**Xenopus laevis xrcc1 X-ray repair complementing defective repair in Chinese hamster cells 1 L homeolog**

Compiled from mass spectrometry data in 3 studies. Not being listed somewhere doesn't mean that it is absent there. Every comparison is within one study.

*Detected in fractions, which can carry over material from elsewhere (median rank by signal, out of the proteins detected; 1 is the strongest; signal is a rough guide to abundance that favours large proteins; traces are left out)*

• egg extract, chromatin — rank 39 of 1100 (2 studies, 36 to 42)

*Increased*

• UV-C (2000 J/m2) treated vs untreated sperm chromatin, both in mock-depleted extract, in chromatin-bound proteins from sperm chromatin incubated in Xenopus laevis egg extract: 2.5x (n=4)

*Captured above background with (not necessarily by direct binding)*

• DNA beads vs control, in DNA-bead pull-downs from Xenopus laevis egg extract: 64x (n=4)